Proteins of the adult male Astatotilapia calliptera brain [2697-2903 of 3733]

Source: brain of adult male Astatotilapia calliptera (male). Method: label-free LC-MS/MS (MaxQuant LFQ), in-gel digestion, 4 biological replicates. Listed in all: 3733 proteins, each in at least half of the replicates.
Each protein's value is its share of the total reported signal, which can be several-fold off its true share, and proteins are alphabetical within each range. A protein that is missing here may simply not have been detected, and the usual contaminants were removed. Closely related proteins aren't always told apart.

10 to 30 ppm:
{"id": "aarsd1", "name": "alanyl-tRNA synthetase domain"}
{"id": "abcd3a", "name": "ATP binding cassette subfamily"}
{"id": "abhd14a", "name": "abhydrolase domain containin"}
{"id": "abhd17b", "name": "abhydrolase domain containi"}
{"id": "acsl4a", "name": "acyl-CoA synthetase long chai"}
{"id": "ADAP1", "name": "arf-GAP with dual PH domain-co"}
{"id": "adgrb1a", "name": "adhesion G protein-coupled recep"}
{"id": "afdna", "name": "afadin, adherens junction form"}
{"id": "AHCYL1", "name": "S-adenosylhomocysteine hydrola"}
{"id": "aifm4", "name": "apoptosis inducing factor mito"}
{"id": "ankmy2a", "name": "ankyrin repeat and MYND doma"}
{"id": "ankrd28b", "name": "serine/threonine-protein ph"}
{"id": "ano1", "name": "anoctamin 1"}
{"id": "arfgap2", "name": "ADP ribosylation factor GTPase"}
{"id": "arl1", "name": "ADP ribosylation factor like G"}
{"id": "arl15a", "name": "ADP ribosylation factor like G"}
{"id": "arl2", "name": "ADP ribosylation factor like GT"}
{"id": "armh3", "name": "armadillo like helical domain co"}
{"id": "arpc1b", "name": "actin-related protein 2/3 com"}
{"id": "atp6ap2", "name": "ATPase H+ transporting acces"}
{"id": "ATP9A", "name": "ATPase phospholipid transportin"}
{"id": "babam2", "name": "BRISC and BRCA1 A complex mem"}
{"id": "bdh1", "name": "3-hydroxybutyrate dehydrogenase"}
{"id": "c7b", "name": "complement component C7-like"}
{"id": "C8A", "name": "complement C8 alpha chain"}
{"id": "cacng8a", "name": "voltage-dependent calcium cha"}
{"id": "CCDC88A", "name": "coiled-coil domain containin"}
{"id": "cd9a", "name": "CD9 antigen-like"}
{"id": "cds1", "name": "CDP-diacylglycerol synthase (p"}
{"id": "cetn2", "name": "caltractin-like"}
{"id": "CHMP6", "name": "charged multivesicular body prote"}
{"id": "cltcl1", "name": "clathrin heavy chain like 1"}
{"id": "CNOT9", "name": "CCR4-NOT transcription comple"}
{"id": "coa3a", "name": "cytochrome c oxidase assembly fa"}
{"id": "COQ10A", "name": "coenzyme Q-binding protein COQ"}
{"id": "cox6b2", "name": "cytochrome c oxidase subunit"}
{"id": "ctps1a", "name": "CTP synthase 1"}
{"id": "daam1b", "name": "dishevelled associated activat"}
{"id": "dbi", "name": "acyl-CoA-binding protein-like"}
{"id": "ddc", "name": "dopa decarboxylase"}
{"id": "dgkab", "name": "diacylglycerol kinase alpha-lik"}
{"id": "diabloa", "name": "diablo homolog, mitochondri"}
{"id": "dnajc27", "name": "DnaJ heat shock protein fam"}
{"id": "dpydb", "name": "dihydropyrimidine dehydrogenas"}
{"id": "DST", "name": "dystonin"}
{"id": "dtd1", "name": "D-aminoacyl-tRNA deacylase 1"}
{"id": "dynll2b", "name": "dynein light chain 2, cytop"}
{"id": "EEF1D", "name": "eukaryotic translation elongatio"}
{"id": "eif4g1a", "name": "eukaryotic translation init"}
{"id": "ELFN2", "name": "extracellular leucine rich rep"}
{"id": "elp4", "name": "elongator acetyltransferase com"}
{"id": "ENSACLP00000000591.1", "name": ""}
{"id": "ENSACLP00000004593.1", "name": "butyrophilin subfamily 2 member A2-like"}
{"id": "ENSACLP00000006086.1", "name": ""}
{"id": "ENSACLP00000006542.1", "name": ""}
{"id": "ENSACLP00000009000.1", "name": "NADH:ubiquinone oxidoreductase subunit V3"}
{"id": "ENSACLP00000010561.1", "name": ""}
{"id": "ENSACLP00000012048.1", "name": "putative monooxygenase p33MONOX"}
{"id": "ENSACLP00000013281.1", "name": ""}
{"id": "ENSACLP00000016351.1", "name": ""}
{"id": "ENSACLP00000016479.1", "name": ""}
{"id": "ENSACLP00000016899.1", "name": "uncharacterized LOC113014344"}
{"id": "ENSACLP00000020035.1", "name": "la-related protein 4B-like"}
{"id": "ENSACLP00000022196.1", "name": "GTP-binding protein REM 2-like"}
{"id": "ENSACLP00000022290.1", "name": ""}
{"id": "ENSACLP00000024411.1", "name": ""}
{"id": "ENSACLP00000025864.1", "name": "G1 to S phase transition 1"}
{"id": "ENSACLP00000026182.1", "name": "UPF0687 protein C20orf27 homolog"}
{"id": "ENSACLP00000029092.1", "name": ""}
{"id": "ENSACLP00000029381.1", "name": ""}
{"id": "ENSACLP00000030326.1", "name": "casein kinase 2 alpha 2"}
{"id": "ENSACLP00000033424.1", "name": "kinesin light chain 1-like"}
{"id": "ENSACLP00000035431.1", "name": ""}
{"id": "ENSACLP00000037820.1", "name": "uncharacterized LOC113013122"}
{"id": "ENSACLP00000038150.1", "name": ""}
{"id": "entpd1", "name": "ectonucleoside triphosphate d"}
{"id": "exoc3", "name": "exocyst complex component 3"}
{"id": "fbxl16", "name": "F-box and leucine rich repea"}
{"id": "fkbp8", "name": "FKBP prolyl isomerase 8"}
{"id": "FRMD4A", "name": "FERM domain containing 4A"}
{"id": "galk1", "name": "galactokinase 1"}
{"id": "GARNL3", "name": "GTPase activating Rap/RanGAP d"}
{"id": "gfra4a", "name": "GDNF family receptor alpha 4"}
{"id": "glg1b", "name": "Golgi apparatus protein 1-like"}
{"id": "gpr158b", "name": "probable G-protein coupled"}
{"id": "gpsm1b", "name": "G protein signaling modulator"}
{"id": "grm2a", "name": "glutamate metabotropic recepto"}
{"id": "GRM7", "name": "glutamate metabotropic receptor"}
{"id": "grm8a", "name": "metabotropic glutamate recept"}
{"id": "gsk3aa", "name": "glycogen synthase kinase-3 beta"}
{"id": "gys1", "name": "glycogen synthase 1"}
{"id": "hbs1l", "name": "HBS1 like translational GTPase"}
{"id": "hdac10", "name": "histone deacetylase 10"}
{"id": "hdac5", "name": "histone deacetylase 5"}
{"id": "hint2", "name": "histidine triad nucleotide bin"}
{"id": "hnmt", "name": "histamine N-methyltransferase-l"}
{"id": "jam3b", "name": "junctional adhesion molecule C-l"}
{"id": "kcnc1b", "name": "potassium voltage-gated channe"}
{"id": "kdm1a", "name": "lysine demethylase 1A"}
{"id": "KIF2A", "name": "kinesin family member 2A"}
{"id": "l2hgdh", "name": "L-2-hydroxyglutarate dehydro"}
{"id": "lamp1b", "name": "lysosome-associated membrane"}
{"id": "lbr", "name": "lamin B receptor"}
{"id": "lin7b", "name": "lin-7 homolog B (C. elegans)"}
{"id": "lsm12b", "name": "LSM12 homolog"}
{"id": "magi1a", "name": "membrane associated guanylate"}
{"id": "map2k2b", "name": "dual specificity mitogen-act"}
{"id": "marcksb", "name": "myristoylated alanine-rich C"}
{"id": "mcamb", "name": "melanoma cell adhesion molecu"}
{"id": "mlec", "name": "malectin"}
{"id": "mob1bb", "name": "MOB kinase activator 1B"}
{"id": "mpdu1b", "name": "mannose-P-dolichol utilization"}
{"id": "myo10l1", "name": "myosin X, like 1"}
{"id": "napepld", "name": "N-acyl phosphatidylethanolam"}
{"id": "ncln", "name": "nicalin"}
{"id": "npc2", "name": "Niemann-Pick disease, type C2"}
{"id": "nrp1a", "name": "neuropilin 1"}
{"id": "nsfb", "name": "vesicle-fusing ATPase-like"}
{"id": "nup50", "name": "nucleoporin 50"}
{"id": "pald1a", "name": "phosphatase domain containing"}
{"id": "PCBD2", "name": "pterin-4 alpha-carbinolamine d"}
{"id": "pcdh2ac", "name": "protocadherin alpha-C2-like"}
{"id": "pdap1b", "name": "PDGFA associated protein 1"}
{"id": "pecr", "name": "peroxisomal trans-2-enoyl-CoA"}
{"id": "pfas", "name": "phosphoribosylformylglycinamidin"}
{"id": "pfkla", "name": "ATP-dependent 6-phosphofructo"}
{"id": "phkg2", "name": "phosphorylase kinase catalytic"}
{"id": "pi4kaa", "name": "phosphatidylinositol 4-kinase"}
{"id": "plppr3a", "name": "phospholipid phosphatase-rel"}
{"id": "POLR2E", "name": "RNA polymerase II subunit E"}
{"id": "ppap2d", "name": "phospholipid phosphatase 3-li"}
{"id": "ppfia2", "name": "PTPRF interacting protein al"}
{"id": "ppic", "name": "peptidylprolyl isomerase C"}
{"id": "preb", "name": "prolactin regulatory element bin"}
{"id": "prune", "name": "prune exopolyphosphatase 1"}
{"id": "psmd10", "name": "proteasome 26S subunit, non-A"}
{"id": "PTK7", "name": "protein tyrosine kinase 7 (inact"}
{"id": "PTPRD", "name": "protein tyrosine phosphatase r"}
{"id": "ptprea", "name": "protein tyrosine phosphatase"}
{"id": "ptprnb", "name": "protein tyrosine phosphatase"}
{"id": "pvalb5", "name": "parvalbumin beta-like"}
{"id": "qsox1", "name": "sulfhydryl oxidase 1-like"}
{"id": "rabl6b", "name": "RAB, member RAS oncogene famil"}
{"id": "rae1", "name": "ribonucleic acid export 1"}
{"id": "rcan3", "name": "RCAN family member 3"}
{"id": "rdh14b", "name": "retinol dehydrogenase 14-lik"}
{"id": "rhogc", "name": "ras homolog gene family, member"}
{"id": "ric8a", "name": "synembryn-A-like"}
{"id": "rmdn3", "name": "regulator of microtubule dyna"}
{"id": "rock1", "name": "Rho associated coiled-coil con"}
{"id": "rpl34", "name": "ribosomal protein L34"}
{"id": "RPL5", "name": "60S ribosomal protein L5-like"}
{"id": "rras", "name": "ras-related protein R-Ras-like"}
{"id": "rtn4ip1", "name": "reticulon 4 interacting prote"}
{"id": "sec22bb", "name": "vesicle-trafficking protein"}
{"id": "sec23ip", "name": "SEC23 interacting protein"}
{"id": "sec31a", "name": "SEC31 homolog A, COPII coat c"}
{"id": "sec63", "name": "SEC63 homolog, protein transloc"}
{"id": "sepsecs", "name": "Sep (O-phosphoserine) tRNA:Se"}
{"id": "serpind1", "name": "serpin family D member 1"}
{"id": "sf3b2", "name": "splicing factor 3b subunit 2"}
{"id": "sgip1b", "name": "SH3GL interacting endocytic"}
{"id": "sh3bgrl2", "name": "SH3 domain binding glutamate"}
{"id": "sh3glb1a", "name": "endophilin-B1-like"}
{"id": "shank2a", "name": "SH3 and multiple ankyrin repea"}
{"id": "si:ch211-160o17.2", "name": "inositol polyphosp"}
{"id": "si:ch211-195e19.1", "name": "N-acetyltransfera"}
{"id": "si:ch211-66e2.5", "name": "hemicentin-2-like"}
{"id": "si:ch73-199g24.2", "name": "FKBP prolyl isomeras"}
{"id": "si:dkey-26g8.5", "name": "cathepsin La"}
{"id": "si:dkey-33c12.12", "name": "serine protease HTR"}
{"id": "si:dkey-40c11.2", "name": "si:dkey-40c11.2"}
{"id": "sik3", "name": "SIK family kinase 3"}
{"id": "SLC24A2", "name": "solute carrier family 24 memb"}
{"id": "SLC2A1", "name": "solute carrier family 2, facilit"}
{"id": "slc7a5", "name": "solute carrier family 7 member 5"}
{"id": "SMAP1", "name": "stromal membrane-associated prote"}
{"id": "smpd3", "name": "sphingomyelin phosphodiesterase 3"}
{"id": "snx30", "name": "sorting nexin family member 30"}
{"id": "sorbs1", "name": "sorbin and SH3 domain containin"}
{"id": "soul5l", "name": "heme-binding protein soul5, li"}
{"id": "stk3", "name": "serine/threonine kinase 3"}
{"id": "stk38l", "name": "serine/threonine-protein ki"}
{"id": "strada", "name": "STE20 related adaptor alpha"}
{"id": "stx16", "name": "syntaxin 16"}
{"id": "sumo3b", "name": "small ubiquitin-related modif"}
{"id": "syncripl", "name": "heterogeneous nuclear ribon"}
{"id": "tbcc", "name": "tubulin folding cofactor C"}
{"id": "tbk1", "name": "TANK binding kinase 1"}
{"id": "tm9sf3", "name": "transmembrane 9 superfamily mem"}
{"id": "tmed9", "name": "transmembrane p24 trafficking"}
{"id": "tmem132e", "name": "transmembrane protein 132E"}
{"id": "tp53bp1", "name": "tumor protein p53 binding prote"}
{"id": "TRAPPC5", "name": "trafficking protein particle"}
{"id": "trioa", "name": "trio Rho guanine nucleotide ex"}
{"id": "ube2ka", "name": "ubiquitin-conjugating enzyme E"}
{"id": "vma21", "name": "vacuolar ATPase assembly factor"}
{"id": "vps11", "name": "VPS11 core subunit of CORVET an"}
{"id": "VPS13B", "name": "vacuolar protein sorting 13 ho"}
{"id": "vps36", "name": "vacuolar protein sorting 36 ho"}
{"id": "wdr17", "name": "WD repeat domain 17"}
{"id": "wdr54", "name": "WD repeat domain 54"}
{"id": "ybx1", "name": "Y-box binding protein 1"}
{"id": "zgc:103438", "name": ""}
{"id": "zgc:110329", "name": "tetraspanin-15-like"}
{"id": "zgc:158316", "name": "family with sequence sim"}
{"id": "zgc:172122", "name": "OX-2 membrane glycoprote"}